Phospholipids and free fatty acids in the canine cancer cell line Gracie (1 to 150 of 301)

Gracie is a canine tumour cell line from an established veterinary cancer cell line panel, cultured in RPMI 1640 with fetal bovine serum. Cell pellets were extracted with methyl-tert-butyl ether and analysed by reversed-phase LC-MS in negative ion mode. The aim was to describe each line's lipid composition as a resource for predicting ferroptosis sensitivity.

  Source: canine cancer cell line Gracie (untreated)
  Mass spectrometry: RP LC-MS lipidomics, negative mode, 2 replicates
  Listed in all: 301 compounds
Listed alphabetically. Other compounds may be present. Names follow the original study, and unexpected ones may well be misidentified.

  Arachidonic acid
  CL 16:0_16:1_16:1_18:1 (tentative)
  CL 16:0_16:1_18:1_18:1
  CL 16:0_16:1_18:1_20:4 (tentative)
  CL 16:1_16:1_16:1_18:1 (tentative)
  CL 16:1_16:1_18:1_18:1
  CL 16:1_16:1_18:1_18:2
  CL 16:1_16:1_18:1_20:4 (tentative)
  CL 16:1_16:1_18:1_22:4 (tentative)
  CL 16:1_18:1_18:1_18:1
  CL 16:1_18:1_18:1_18:2
  CL 16:1_18:1_18:2_18:2
  CL 16:1_18:1_18:2_20:4
  CL 18:1_18:1_18:1_18:1
  CL 18:1_18:1_18:1_18:2
  CL 18:1_18:1_18:1_20:4 (tentative)
  CL 18:1_18:1_18:2_18:2
  CL 18:1_18:1_18:2_20:4 (tentative)
  CL 18:1_18:2_18:2_18:2
  DHA
  Eicosatrienoic acid
  Eicosenoic acid
  FA 18:1
  FA 18:2
  FA 20:2
  FA 22:4
  LPC 16:0
  LPC 16:1
  LPC 18:0
  LPC 18:1
  LPE 16:0
  LPE 18:0
  LPE 18:1
  LPE 20:2
  LPE 20:4
  LPE 22:4
  LPE 22:5
  LPE O-18:1
  LPE P-16:0
  LPE P-20:0
  LPG 18:1
  LPI 18:0
  LPI 18:1
  LPI 20:3
  LPI 20:4
  LPS 18:1
  Palmitic acid
  PC 14:0_14:0
  PC 14:0_16:0
  PC 14:0_16:1
  PC 14:1_16:1
  PC 14:1_20:4
  PC 15:0_16:0
  PC 15:0_16:1
  PC 15:1_16:1
  PC 15:1_18:2
  PC 16:0_16:0
  PC 16:0_16:1
  PC 16:0_17:1
  PC 16:0_18:0
  PC 16:0_18:1
  PC 16:0_18:3
  PC 16:0_20:0
  PC 16:0_20:3
  PC 16:0_20:4
  PC 16:0_20:5
  PC 16:0_22:1
  PC 16:0_22:6
  PC 16:0_24:0
  PC 16:0_24:1
  PC 16:0_26:0
  PC 16:1_16:1
  PC 16:1_17:1
  PC 16:1_18:1
  PC 16:1_18:2
  PC 16:1_18:3
  PC 16:1_20:4
  PC 16:1_20:5
  PC 16:1_22:6
  PC 17:1_18:1
  PC 17:1_20:2
  PC 17:1_20:4
  PC 18:0_18:1
  PC 18:0_18:3
  PC 18:0_18:4
  PC 18:0_20:4
  PC 18:0_20:5
  PC 18:0_22:3
  PC 18:0_22:4
  PC 18:0_22:5
  PC 18:0_22:6
  PC 18:0_24:4
  PC 18:1_18:1
  PC 18:1_18:2
  PC 18:1_19:0
  PC 18:1_19:1
  PC 18:1_20:1
  PC 18:1_20:2
  PC 18:1_20:4
  PC 18:1_20:5
  PC 18:1_22:1
  PC 18:1_22:2
  PC 18:1_22:4
  PC 18:1_22:5
  PC 18:1_22:6
  PC 18:1_24:0
  PC 18:1_24:1
  PC 18:1_24:2
  PC 19:0_20:2
  PC 20:1_20:3
  PC 20:3_20:4
  PC 20:4_20:4
  PC 20:4_22:5
  PC 20:4_22:6
  PC O-16:0/14:0
  PC O-16:0/16:0
  PC O-16:0/16:1
  PC O-16:0/20:4
  PC O-16:0/22:1
  PC O-16:1/18:1
  PC O-18:0/16:0
  PC O-18:0/18:1
  PC O-18:0/20:4
  PC O-18:0/22:1
  PC O-18:0/22:4
  PC O-18:1/16:0
  PC O-18:1/16:1
  PC O-18:1/20:4
  PC O-20:0/16:0
  PC O-22:0/16:0
  PC P-16:0/16:0
  PC P-16:0/20:4
  PC P-16:1/18:1
  PC P-16:1/20:4
  PC P-16:1/22:4
  PC P-18:1/20:4
  PE 14:0_16:0
  PE 14:0_16:1
  PE 16:0/16:0
  PE 16:0_16:1
  PE 16:0_17:1
  PE 16:0_18:0
  PE 16:0_18:1
  PE 16:0_18:3
  PE 16:0_20:3
  PE 16:0_20:4
  PE 16:0_22:6
  PE 16:1_16:1
  PE 16:1_18:1
  PE 16:1_18:2

The detected species span PC, PE, PI, PS, PG, lysophospholipids and cardiolipins, together with free palmitic, stearic and arachidonic acids and DHA. Very-long-chain species such as PC 16:0_26:0 and PE 18:1_24:0 are also detected.